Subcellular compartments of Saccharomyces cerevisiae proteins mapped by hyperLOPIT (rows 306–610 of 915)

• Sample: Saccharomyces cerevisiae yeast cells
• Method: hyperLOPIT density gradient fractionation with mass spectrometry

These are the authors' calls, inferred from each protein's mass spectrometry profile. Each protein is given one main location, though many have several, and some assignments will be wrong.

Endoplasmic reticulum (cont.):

| Gene | Protein id | Note |
| --- | --- | --- |
| PMT1 | P33775 |  |
| PMT2 | P31382 |  |
| PMT3 | P47190 |  |
| PMT4 | P46971 |  |
| RER2 | P35196 |  |
| ROT2 | P38138 |  |
| SBH1 | P52870 |  |
| SCJ1 | P25303 |  |
| SCP160 | P06105 |  |
| SCS3 | P53012 |  |
| SCS7 | Q03529 |  |
| SCT1 | P32784 |  |
| SEC11 | P15367 |  |
| SEC12 | P11655 |  |
| SEC61 | P32915 |  |
| SEC62 | P21825 |  |
| SEC63 | P14906 |  |
| SEC66 | P33754 |  |
| SEC72 | P39742 | UniProt's location: cytoplasm |
| SED4 | P25365 |  |
| SEY1 | Q99287 |  |
| SHE10 | P53075 | UniProt's location: mitochondrion |
| SHR3 | Q02774 |  |
| SIP3 | P38717 |  |
| SLC1 | P33333 | UniProt's location: lipid droplet |
| SNL1 | P40548 |  |
| SOP4 | P39543 |  |
| SPC2 | Q04969 |  |
| SPC3 | Q12133 |  |
| SPF1 | P39986 |  |
| SRO7 | Q12038 | UniProt's location: cytoplasm and cell membrane |
| SRP101 | P32916 |  |
| SRP102 | P36057 |  |
| SSH1 | P38353 |  |
| SSM4 | P40318 |  |
| SSS1 | P35179 |  |
| STE24 | P47154 |  |
| STR3 | P53101 | UniProt's location: cytoplasm and nucleus |
| STT3 | P39007 |  |
| TCB1 | Q12466 |  |
| TCB3 | Q03640 |  |
| TED1 | P40533 |  |
| TSC10 | P38342 |  |
| TSC13 | Q99190 |  |
| WBP1 | P33767 |  |
| YET1 | P35723 |  |
| YET3 | Q07451 |  |
| YHR045W | P38775 |  |
| YNL320W | P42840 | UniProt's location: mitochondrion |
| YNR021W | P53723 |  |
| YOP1 | Q12402 |  |
| YOS9 | Q99220 |  |
| YPP1 | P46951 | UniProt's location: cytoplasmic granule and cell membrane |
| YPR063C | Q12160 |  |

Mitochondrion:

| Gene | Protein id | Note |
| --- | --- | --- |
| AAT1 | Q01802 |  |
| ABF2 | Q02486 |  |
| ACH1 | P32316 | UniProt's location: cytoplasm |
| ACO1 | P19414 |  |
| ACO2 | P39533 |  |
| ACP1 | P32463 |  |
| ADH3 | P07246 |  |
| AIM17 | P23180 |  |
| AIM24 | P47127 |  |
| AIM41 | Q12032 |  |
| AIM45 | Q12480 |  |
| AIM9 | P40053 |  |
| ALD4 | P46367 |  |
| ALD5 | P40047 |  |
| ALT1 | P52893 |  |
| ARG5,6 | Q01217 |  |
| ARG7 | Q04728 |  |
| ARG8 | P18544 |  |
| ATP1 | P07251 |  |
| ATP15 | P21306 |  |
| ATP16 | Q12165 |  |
| ATP17 | Q06405 |  |
| ATP18 | P81450 |  |
| ATP2 | P00830 |  |
| ATP20 | Q12233 |  |
| ATP3 | P38077 |  |
| ATP4 | P05626 |  |
| ATP5 | P09457 |  |
| ATP7 | P30902 |  |
| BAT1 | P38891 |  |
| BIO2 | P32451 |  |
| CBP3 | P21560 |  |
| CBP6 | P07253 |  |
| CEM1 | P39525 |  |
| CIR1 | P42940 |  |
| CIR2 | Q08822 |  |
| CIT1 | P00890 |  |
| COA1 | P40452 |  |
| COA6 | Q3E846 |  |
| COQ1 | P18900 |  |
| COQ11 | Q05892 |  |
| COQ2 | P32378 |  |
| COQ5 | P49017 |  |
| COR1 | P07256 |  |
| COX1 | P00401 |  |
| COX12 | Q01519 |  |
| COX15 | P40086 |  |
| COX2 | P00410 |  |
| COX20 | Q04935 |  |
| COX4 | P04037 |  |
| COX5B | P00425 |  |
| COX6 | P00427 |  |
| COX7 | P10174 |  |
| COX9 | P07255 |  |
| CPR3 | P25719 |  |
| CTP1 | P38152 |  |
| CYC1 | P00044 |  |
| CYM1 | P32898 |  |
| CYT1 | P07143 |  |
| DLD1 | P32891 |  |
| DLD2 | P46681 |  |
| ETR1 | P38071 |  |
| FMC1 | P40491 |  |
| FMP10 | P40098 |  |
| FMP41 | P53889 |  |
| FSF1 | Q12029 |  |
| GCV1 | P48015 |  |
| GCV2 | P49095 |  |
| GCV3 | P39726 |  |
| GGC1 | P38988 |  |
| GRX5 | Q02784 |  |
| GUT2 | P32191 |  |
| HEM1 | P09950 |  |
| HEM15 | P16622 |  |
| HSP10 | P38910 |  |
| HSP60 | P19882 |  |
| HSP78 | P33416 |  |
| IDH1 | P28834 |  |
| IDH2 | P28241 |  |
| IDP1 | P21954 |  |
| ILV1 | P00927 |  |
| ILV2 | P07342 |  |
| ILV3 | P39522 |  |
| ILV5 | P06168 |  |
| ILV6 | P25605 |  |
| IMG2 | P25642 |  |
| ISD11 | Q6Q560 |  |
| KGD1 | P20967 |  |
| KGD2 | P19262 |  |
| LAT1 | P12695 |  |
| LEU9 | Q12166 |  |
| LPD1 | P09624 |  |
| LSC1 | P53598 |  |
| LSC2 | P53312 |  |
| LYS12 | P40495 |  |
| LYS4 | P49367 |  |
| MAE1 | P36013 |  |
| MAM33 | P40513 |  |
| MAS1 | P10507 |  |
| MCX1 | P38323 |  |
| MDH1 | P17505 |  |
| MDJ1 | P35191 |  |
| MDM35 | O60200 |  |
| MDM38 | Q08179 |  |
| MEF1 | P25039 |  |
| MGE1 | P38523 |  |
| MGM101 | P32787 |  |
| MGR1 | P25573 |  |
| MGR3 | Q04472 |  |
| MIA40 | P36046 |  |
| MIC10 | Q96VH5 |  |
| MIC19 | P43594 |  |
| MIC27 | P50945 |  |
| MIC60 | P36112 |  |
| MIR1 | P23641 |  |
| MIS1 | P09440 |  |
| MIX17 | Q03667 |  |
| MMF1 | P40185 |  |
| MNP1 | P53163 |  |
| MRP4 | P32902 |  |
| MRPL17 | P36528 |  |
| MRPL19 | P53875 |  |
| MRPL3 | P36516 |  |
| MSS116 | P15424 |  |
| MSS51 | P32335 |  |
| NAM9 | P27929 |  |
| NDE1 | P40215 |  |
| NDI1 | P32340 |  |
| NFS1 | P25374 |  |
| NFU1 | P32860 |  |
| NUC1 | P08466 |  |
| ODC2 | Q99297 |  |
| OM45 | P16547 |  |
| PAM16 | P42949 |  |
| PAM18 | Q07914 |  |
| PDA1 | P16387 |  |
| PDB1 | P32473 |  |
| PDX1 | P16451 |  |
| PET9 | P18239 |  |
| PHB1 | P40961 |  |
| PHB2 | P50085 |  |
| PIM1 | P36775 |  |
| PRX1 | P34227 |  |
| PSD1 | P39006 |  |
| PTC7 | P38797 |  |
| PUT2 | P07275 |  |
| QCR2 | P07257 |  |
| QCR8 | P08525 |  |
| RDL2 | Q08742 |  |
| RIM1 | P32445 |  |
| RIP1 | P08067 |  |
| RSM23 | Q01163 |  |
| RSM28 | Q03430 |  |
| SAM50 | P53969 |  |
| SDH1 | Q00711 |  |
| SDH2 | P21801 |  |
| SDH3 | P33421 |  |
| SHM1 | P37292 |  |
| SOD2 | P00447 |  |
| SSC1 | P0CS90 |  |
| SSQ1 | Q05931 |  |
| TIM10 | P87108 |  |
| TIM11 | P81449 |  |
| TIM13 | P53299 |  |
| TIM21 | P53220 |  |
| TIM23 | P32897 |  |
| TIM44 | Q01852 |  |
| TIM50 | Q02776 |  |
| TIM9 | O74700 |  |
| TOM20 | P35180 |  |
| TOM22 | P49334 |  |
| TOM40 | P23644 |  |
| TRX3 | P25372 |  |
| UGO1 | Q03327 |  |
| XDJ1 | P39102 |  |
| YFH1 | Q07540 |  |
| YHM2 | Q04013 |  |
| YKR070W | P36151 |  |
| YLH47 | Q06493 |  |
| YMC1 | P32331 |  |
| YME1 | P32795 |  |
| YMR31 | P19955 |  |
| YOR020W-A | Q3E824 |  |
| YSC83 | P32792 |  |
| YTA12 | P40341 |  |

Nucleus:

| Gene | Accession | Note |
| --- | --- | --- |
| ACK1 | Q07622 |  |
| ARP8 | Q12386 |  |
| ARP9 | Q05123 |  |
| ATP11 | P32453 | UniProt's location: mitochondrion |
| BDF1 | P35817 |  |
| BFR2 | Q06631 |  |
| BIM1 | P40013 | UniProt's location: cytoplasm and cytoskeleton |
| BMS1 | Q08965 |  |
| BNI1 | P41832 | UniProt's location: cell membrane and cell projection |
| BRR2 | P32639 |  |
| BUD13 | P46947 |  |
| BUD21 | Q08492 |  |
| CDC73 | Q06697 |  |
| CDC9 | P04819 |  |
| CET1 | O13297 |  |
| CMS1 | Q07897 |  |
| DBP10 | Q12389 |  |
| DBP3 | P20447 |  |
| DBP8 | P38719 |  |
| DBP9 | Q06218 |  |
| DHH1 | P39517 | UniProt's location: cytoplasm and p-body |
| DIG1 | Q03063 |  |
| DIP2 | Q12220 |  |
| DOT5 | P40553 |  |
| DPB4 | Q04603 |  |
| DST1 | P07273 |  |
| EAF3 | Q12432 |  |
| EAP1 | P36041 | UniProt's location: cytoplasm |
| ECM16 | Q04217 |  |
| EDC3 | P39998 | UniProt's location: cytoplasm and p-body |
| EMG1 | Q06287 |  |
| ENP2 | P48234 |  |
| ERB1 | Q04660 |  |
| ESC1 | Q03661 |  |
| ESF1 | Q06344 |  |
| EXO84 | P38261 | UniProt's location: cytoplasmic vesicle and secretory vesicle |
| FOL1 | P53848 | UniProt's location: mitochondrion |
| FPR3 | P38911 |  |
| FPR4 | Q06205 |  |
| FUN30 | P31380 |  |
| GAL11 | P19659 |  |
| GAT1 | P43574 |  |
| GBP2 | P25555 |  |
| HEL2 | Q05580 | UniProt's location: cytoplasm |
| HRB1 | P38922 |  |
| HSF1 | P10961 |  |
| IES1 | P43579 |  |
| IMH1 | Q06704 | UniProt's location: cytoplasm and Golgi |
| IMP4 | P53941 |  |
| IPI3 | P53877 |  |
| ISW1 | P38144 |  |
| IXR1 | P33417 |  |
| JIP5 | Q06214 |  |
| KRE33 | P53914 |  |
| KRI1 | P42846 |  |
| KRR1 | P25586 |  |
| LSM1 | P47017 |  |
| LSM12 | P38828 |  |
| LSM2 | P38203 |  |
| MAK16 | P10962 |  |
| MAK5 | P38112 |  |
| MDS3 | P53094 | UniProt's location: cytoplasm |
| MDV1 | P47025 | UniProt's location: mitochondrion |
| MPP10 | P47083 |  |
| MRD1 | Q06106 |  |
| MRT4 | P33201 |  |